== Photosystem II 5 kDa protein, chloroplastic (PSBT) in Arabidopsis thaliana ==

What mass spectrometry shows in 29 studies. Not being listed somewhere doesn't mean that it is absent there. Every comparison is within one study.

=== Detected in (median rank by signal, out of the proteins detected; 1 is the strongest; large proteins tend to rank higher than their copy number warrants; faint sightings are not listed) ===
leaf | no. 300 of 2900 (6 studies, 72 to 1000)
seedling | no. 600 of 2900 (8 studies, middle half 300 to 1300)
leaf epidermis (Arabidopsis thaliana with Fusarium graminearum) | no. 1100 of 3600 (1 study)
rosette | no. 1100 of 3800 (3 studies, 440 to 3100)
leaf epidermis | no. 1200 of 3700 (1 study)
whole plant | no. 1500 of 4600 (3 studies, 220 to 3300)

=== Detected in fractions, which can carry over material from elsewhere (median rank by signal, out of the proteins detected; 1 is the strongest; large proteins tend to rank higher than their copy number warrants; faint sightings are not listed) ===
shoot, thylakoids | no. 22 of 2600 (1 study)
chloroplasts | no. 170 of 3700 (1 study)
leaf, thylakoid membranes | no. 100 of 1100 (3 studies, 66 to 170)

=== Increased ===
8-day-old dark-grown seedlings of Arabidopsis thaliana; lon1-1 mutant vs wild type Col-0: quantified only in lon1-1 mutant (n=3)

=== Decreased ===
leaves of 28-day-old Arabidopsis thaliana plants; pNHP1 line vs wild type: 1.8-fold (n=3)
12-day-old Arabidopsis thaliana seedlings; snap33-1 mutant vs wild type: 1.8-fold (n=3)
whole Arabidopsis thaliana plants; var1-1 mutant vs wild type, under cold stress at 12 °C: 11-fold (n=3)
Arabidopsis thaliana Col-0 plants; nitrogen starvation vs control with nitrogen: 2.9-fold (n=4)
Arabidopsis thaliana plants; nitrogen starvation vs control with nitrogen, in atg5 knockout: 3.7-fold (n=4)
Arabidopsis thaliana plants; carbon starvation vs control with carbon, in atg7 knockout: 2.6-fold (n=4)
Arabidopsis thaliana plants; nitrogen starvation vs control with nitrogen, in atg7 knockout: 4.2-fold (n=4)
Arabidopsis thaliana plants; nitrogen starvation vs control with nitrogen, in atg8 nine-gene mutant: 4-fold (n=4)